**YTH domain-containing family protein (Ythdf2) in Rattus norvegicus**

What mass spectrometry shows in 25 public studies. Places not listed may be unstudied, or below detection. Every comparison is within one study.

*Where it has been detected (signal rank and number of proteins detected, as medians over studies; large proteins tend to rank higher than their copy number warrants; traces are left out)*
- INS-1E cells	rank 1600 of 6300 (2 studies, 1500 to 1600)
- heart primordium	rank 1800 of 7200 (1 study)
- INS-1 cells	rank 1700 of 5000 (1 study)
- astrocytes	rank 1600 of 3700 (1 study)
- primitive heart tube	rank 2300 of 7100 (1 study)
- PC12 cells	rank 1800 of 3900 (1 study)
- cardiomyocytes	rank 2100 of 4000 (3 studies, 2000 to 2900)
- cultured neuronal cells	rank 2800 of 6300 (1 study)
- frontal cortex	rank 2800 of 5800 (2 studies, 2100 to 3400)
- cortical neurons	rank 2700 of 4700 (1 study)
- thymus	rank 2500 of 3800 (1 study)
- R28 cells	rank 2800 of 4200 (1 study)
- NR8383 cells	rank 4000 of 6000 (1 study)
- bone marrow mesenchymal stromal cells	rank 4600 of 7300 (1 study)
- hippocampus	rank 5000 of 8000 (3 studies, 2500 to 5700)
- neurointermediate lobe of pituitary	rank 4700 of 7000 (1 study)
- kidney	rank 5000 of 7600 (2 studies, 4900 to 5100)

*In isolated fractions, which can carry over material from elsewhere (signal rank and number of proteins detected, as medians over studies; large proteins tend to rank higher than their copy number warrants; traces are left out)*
- INS-1E cells, membranes	rank 910 of 9300 (1 study)
- INS-1E cells, nucleus	rank 1900 of 9300 (1 study)
- INS-1E cells, cytoplasm	rank 1800 of 6800 (1 study)

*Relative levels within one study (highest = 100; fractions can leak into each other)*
- fractions of INS-1E cells: membranes 100, whole 50, nucleus 42, cytoplasm 40

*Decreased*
- 3 days of differentiation vs undifferentiated myoblasts, in membrane-enriched fraction of rat L6 myoblast cell line differentiated into myotubes: 1.3-fold (n=3)
- 7-day myotubes vs undifferentiated myoblasts, in membrane-enriched fraction of rat L6 myoblast cell line differentiated into myotubes: 1.4-fold (n=3)

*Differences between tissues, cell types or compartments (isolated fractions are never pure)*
- cytoplasm vs total lysate, in Rattus norvegicus INS-1E cells: 1.6-fold lower (n=3)
- membrane fraction vs total lysate, in Rattus norvegicus INS-1E cells: 1.6-fold higher (n=3)

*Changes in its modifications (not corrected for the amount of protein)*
- S2 phosphorylation (E9PU11): DNP vs untreated, in differentiated rat L6 myotubes: 3.3-fold higher (n=4)
- S2 phosphorylation (E9PU11): aripiprazole vs untreated, in differentiated rat L6 myotubes: 3.8-fold higher (n=4)
- S2 phosphorylation (E9PU11): hyperosmotic stress vs untreated, in differentiated rat L6 myotubes: 2.5-fold higher (n=3)
- S5 phosphorylation (E9PU11): DNP vs untreated, in differentiated rat L6 myotubes: 3.3-fold higher (n=4)
- S5 phosphorylation (E9PU11): aripiprazole vs untreated, in differentiated rat L6 myotubes: 3.8-fold higher (n=4)
- S5 phosphorylation (E9PU11): hyperosmotic stress vs untreated, in differentiated rat L6 myotubes: 2.5-fold higher (n=3)